# Nucb2 – Nucleobindin-2 in Mus musculus (entries 1 to 185 of 370)

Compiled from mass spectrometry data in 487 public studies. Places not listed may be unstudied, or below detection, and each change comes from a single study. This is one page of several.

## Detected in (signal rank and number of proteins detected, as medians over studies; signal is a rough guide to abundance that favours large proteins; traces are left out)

seminal vesicle	no. 14 of 560 (1 study)
sublingual gland	no. 68 of 3900 (1 study)
pancreatic beta cells	no. 62 of 2700 (2 studies, 53 to 72)
submandibular gland	no. 75 of 3900 (1 study)
tear fluid	no. 48 of 1300 (2 studies, 37 to 60)
pancreatic islets	no. 100 of 5500 (7 studies, 14 to 310)
lacrimal gland	no. 65 of 1500 (1 study)
MIN6 cells	no. 260 of 5600 (2 studies, 71 to 460)
lung fibroblasts	no. 460 of 7100 (1 study)
cardiac endothelial cells	no. 260 of 2100 (1 study)
prostate	no. 320 of 3100 (2 studies, 190 to 440)
type II pneumocytes	no. 250 of 1600 (1 study)
pancreas	no. 450 of 4800 (4 studies, 77 to 750)
Renca cells	no. 200 of 920 (1 study)
sperm	no. 440 of 4200 (3 studies, 190 to 540)
Paneth cells (Mus musculus with Salmonella enterica)	no. 480 of 4600 (1 study)
peritoneal exudate cells	no. 500 of 4700 (1 study)
peritoneal macrophages	no. 610 of 6800 (1 study)
Paneth cells	no. 520 of 4600 (1 study)
saliva	no. 420 of 2700 (1 study)
liver-recruited macrophages	no. 600 of 4600 (1 study)
colon epithelium (Mus musculus with Citrobacter rodentium)	no. 730 of 6300 (1 study)
pericytes	no. 680 of 5000 (1 study)
mast cells	no. 840 of 6600 (1 study)
skin fibroblasts	no. 800 of 5400 (1 study)
renal proximal tubule cells	no. 500 of 2000 (1 study)
cultured microglia	no. 930 of 7000 (1 study)
femur	no. 680 of 3700 (2 studies, 360 to 1000)
alveolar type 2 cells	no. 690 of 3700 (1 study)
trachea	no. 420 of 1300 (1 study)
pulmonary artery smooth muscle cells	no. 560 of 2200 (1 study)
intestinal crypt (Paneth cell-enriched)	no. 380 of 1000 (1 study)
bEnd.3 cells	no. 880 of 5300 (2 studies, 830 to 940)
bone marrow-derived dendritic cells (Mus musculus with Murine coronavirus)	no. 640 of 2600 (1 study)
γδT17 cells	no. 1000 of 6100 (1 study)
calvarial osteoblasts	no. 910 of 4800 (1 study)
podocytes	no. 1100 of 7400 (1 study)
dorsal root ganglion macrophages	no. 570 of 1900 (1 study)
urine	no. 330 of 580 (3 studies, 190 to 820)
macrophages	no. 1000 of 5500 (2 studies, 710 to 1400)
stomach	no. 1300 of 7700 (3 studies, 1200 to 1400)
splenic red pulp macrophages	no. 1200 of 6400 (1 study)
pelvis	no. 1200 of 6100 (1 study)
diaphragm	no. 1200 of 6100 (1 study)
peritoneal mast cells	no. 1100 of 4700 (1 study)
bone marrow neutrophils	no. 1000 of 4000 (3 studies, 580 to 1100)
paw skin	no. 1300 of 6900 (2 studies)
Neuro-2a cells	no. 1300 of 6900 (3 studies, 1100 to 2000)
RAW264.7 cells	no. 1100 of 4900 (5 studies, 250 to 1500)
bone marrow-derived macrophages	no. 1100 of 4300 (12 studies, middle half 980 to 1200)
forearm bone	no. 1300 of 6400 (1 study)
lineage-negative bone marrow cells	no. 1000 of 4000 (1 study)
LM3 cells	no. 1300 of 5800 (1 study)
reprogrammed hepatocytes	no. 1000 of 3800 (1 study)
MutuDC cells	no. 1400 of 6400 (1 study)
liver sinusoidal endothelial cells	no. 1400 of 6500 (1 study)
blood basophils	no. 1100 of 3700 (1 study)
colon epithelial cells	no. 1300 of 5800 (4 studies, 1100 to 1500)
kidney abscess (Mus musculus with Staphylococcus aureus)	no. 810 of 2100 (1 study)
abscess interface (Mus musculus with Staphylococcus aureus)	no. 840 of 2200 (1 study)
Y1 cells	no. 1000 of 3400 (1 study)
intestine	no. 1600 of 7600 (3 studies, 1600 to 1900)
bone marrow-derived dendritic cells	no. 990 of 2900 (2 studies, 540 to 1400)
cochlea	no. 710 of 1500 (1 study)
KP-1 cells	no. 1100 of 3600 (1 study)
epididymal white adipose tissue	no. 1300 of 4800 (5 studies, 420 to 3000)
skin	no. 1000 of 2600 (4 studies, 560 to 1900)
blood progenitor cells	no. 1800 of 8300 (1 study)
aorta	no. 1200 of 4000 (4 studies, 1100 to 2100)
B16-F10 cells	no. 1700 of 7400 (1 study)
astrocytes	no. 1700 of 6800 (2 studies, 1300 to 2000)
aortic arch	no. 910 of 1900 (2 studies, 740 to 1100)
cortical neurons	no. 1600 of 6000 (5 studies, 1500 to 2900)
NIH-3T3 cells	no. 1400 of 4600 (8 studies, middle half 1100 to 1600)
C2C12 myoblasts	no. 860 of 1700 (1 study)
bone marrow inflammatory monocytes	no. 1700 of 6700 (1 study)
ovary	no. 1700 of 6900 (2 studies, 1600 to 1900)
C2C12 myotubes	no. 1300 of 3800 (3 studies, 1200 to 1600)
ileum	no. 1600 of 6100 (1 study)
AML cells	no. 1600 of 5600 (1 study)
embryonic fibroblasts	no. 1600 of 5500 (21 studies, middle half 1000 to 2300)
KPK cells	no. 1300 of 3700 (1 study)
cerebral microvessels	no. 1000 of 2300 (1 study)
forebrain	no. 1900 of 7600 (1 study)
subcutaneous white adipose tissue	no. 1700 of 6100 (3 studies, 1400 to 2300)
pancreatic cancer organoids	no. 1600 of 5100 (1 study)
hippocampal neurons	no. 1900 of 7300 (2 studies, 1100 to 2700)
alveolar macrophages	no. 1400 of 4000 (1 study)
tenocytes	no. 1700 of 6200 (1 study)
testis	no. 1700 of 5500 (8 studies, middle half 1300 to 2600)
small intestine	no. 1700 of 6000 (2 studies, 1700 to 1800)
MPC3 cells	no. 1100 of 2500 (1 study)
large intestine	no. 1900 of 7300 (1 study)
lung	no. 1700 of 5700 (18 studies, middle half 1300 to 2000)
J774A.1 cells	no. 1800 of 5900 (1 study)
nucleus accumbens	no. 1700 of 5400 (1 study)
E0771 cells	no. 1800 of 6000 (1 study)
pancreatic cancer cells	no. 2000 of 7100 (1 study)
C2C12 cells	no. 1800 of 6100 (2 studies, 1400 to 2300)
fibroblasts	no. 1900 of 6400 (2 studies, 820 to 3000)
bone marrow monocytes	no. 1500 of 4100 (1 study)
spleen	no. 1900 of 6300 (12 studies, middle half 1600 to 2500)
neuroblastoma tumor	no. 2200 of 8200 (2 studies, 2100 to 2200)
intestinal epithelial cells	no. 2000 of 7300 (1 study)
intestinal crypts	no. 1500 of 3800 (2 studies, 1200 to 1800)
marginal zone B cells	no. 1700 of 4900 (1 study)
splenic marginal zone B cells	no. 1700 of 4900 (1 study)
forepaw	no. 1400 of 3500 (1 study)
tendon	no. 1300 of 3000 (2 studies, 1200 to 1500)
sciatic nerve	no. 2000 of 6400 (5 studies, 1100 to 2200)
brain endothelial cells	no. 1600 of 4300 (5 studies, 1300 to 1900)
preosteoclasts	no. 1900 of 5600 (1 study)
Hoxb8-derived macrophages	no. 1600 of 4300 (1 study)
lung neutrophils	no. 1600 of 4000 (2 studies, 990 to 2200)
hepatoma cells	no. 2300 of 8600 (1 study)
gonadal adipose tissue	no. 2000 of 6400 (1 study)
Hoxb8-derived neutrophils	no. 1600 of 3900 (1 study)
cultured hippocampal neurons	no. 1700 of 4400 (1 study)
gonadal white adipocytes	no. 2300 of 7600 (1 study)
colon (Mus musculus with Citrobacter rodentium)	no. 1800 of 4700 (1 study)
jejunum	no. 1900 of 5400 (3 studies, 1700 to 2100)
proximal colon	no. 2000 of 5900 (1 study)
BMA3.1A7 cells	no. 2000 of 5500 (1 study)
spinal cord macrophages	no. 2400 of 8400 (1 study)
lung tumor	no. 1900 of 5000 (2 studies, 1800 to 1900)
GT1-7 cells	no. 1600 of 3700 (1 study)
bone marrow-derived macrophages (Mus musculus with Mycobacterium avium)	no. 1200 of 2100 (1 study)
bone marrow	no. 2100 of 6200 (3 studies, 750 to 2400)
kidney medullary cells	no. 1800 of 4200 (1 study)
calvaria	no. 1800 of 4600 (1 study)
retina	no. 1800 of 4500 (8 studies, middle half 1600 to 2100)
hippocampal CA pyramidal cell layer	no. 1700 of 3800 (1 study)
cerebrospinal fluid	no. 1200 of 1800 (1 study)
Th2 cells	no. 2400 of 7200 (2 studies, 2200 to 2600)
AML12 cells	no. 1800 of 4100 (3 studies, 1600 to 2400)
colon	no. 1800 of 3900 (9 studies, middle half 1700 to 1900)
adipose tissue	no. 2300 of 6500 (1 study)
small cell lung cancer cells	no. 2200 of 5700 (1 study)
microglia	no. 2300 of 6100 (8 studies, middle half 1500 to 2600)
lymph node fibroblastic reticular cells	no. 1500 of 2800 (1 study)
small intestine epithelium	no. 1900 of 4200 (2 studies, 1600 to 2200)
CD8+ T cells	no. 2600 of 7700 (4 studies, 1600 to 4100)
synovial fluid	no. 1300 of 2000 (1 study)
cortical neurons (Mus musculus with West Nile virus)	no. 2100 of 4800 (1 study)
pancreatic epithelial cells	no. 2200 of 5400 (1 study)
mIMCD3 cells	no. 2200 of 5400 (1 study)
cortex	no. 2400 of 6700 (1 study)
monocytic MDSCs	no. 1300 of 1900 (1 study)
distal colon	no. 2300 of 6000 (1 study)
kidney	no. 2300 of 5700 (17 studies, middle half 2100 to 2600)
ear dermis	no. 1300 of 2000 (1 study)
intestinal organoids	no. 2100 of 4600 (1 study)
mammary xenograft tumor (Homo sapiens with Mus musculus)	no. 2800 of 8100 (1 study)
N9 microglia	no. 2500 of 6300 (1 study)
neural retina	no. 2500 of 6200 (2 studies, 2300 to 2600)
immortalized bone marrow-derived macrophages	no. 2100 of 4400 (5 studies, 1300 to 2200)
spleen B cells	no. 2400 of 5900 (2 studies, 2200 to 2700)
right ventricle	no. 1900 of 3600 (2 studies, 780 to 3000)
forebrain excitatory neurons	no. 2200 of 4700 (1 study)
IMG microglial cells	no. 2800 of 7700 (2 studies, 2400 to 3200)
spermatogonia	no. 2500 of 5900 (2 studies, 2100 to 2800)
NCU10K cells	no. 1900 of 3600 (1 study)
soleus muscle	no. 2200 of 4800 (3 studies, 870 to 3000)
dorsal root ganglion	no. 2900 of 7900 (3 studies, 1600 to 2900)
liver endothelial cells	no. 2100 of 4100 (1 study)
hepatocytes	no. 2400 of 5300 (2 studies, 1200 to 3600)
hematopoietic progenitor cells	no. 2700 of 6600 (1 study)
glomerulus	no. 2700 of 6300 (3 studies, 1700 to 3600)
kidney tubules	no. 2700 of 6100 (2 studies, 2200 to 3200)
inhibitory forebrain neurons	no. 2100 of 3800 (1 study)
Th17 cells	no. 2300 of 4600 (2 studies, 2100 to 2600)
right atrium	no. 2600 of 5500 (1 study)
back skin	no. 2100 of 3600 (1 study)
skeletal muscle	no. 2100 of 3800 (5 studies, 1300 to 2500)
BV-2 cells	no. 2700 of 6200 (3 studies, 1900 to 3000)
iKras PDAC cells	no. 2500 of 5100 (1 study)
brown adipose tissue	no. 2600 of 5300 (3 studies, 2300 to 2800)
visceral adipose tissue	no. 2800 of 6300 (2 studies, 1100 to 4600)
left atrium	no. 2600 of 5500 (1 study)
granulosa cells	no. 2100 of 3200 (1 study)
Hepa 1-6 cells	no. 2900 of 6100 (2 studies, 2700 to 3100)
hippocampus	no. 2900 of 6100 (10 studies, middle half 2600 to 3900)
muscle	no. 2200 of 3500 (1 study)
cortical astrocytes	no. 3100 of 6500 (1 study)
immortalized macrophages	no. 2700 of 4900 (1 study)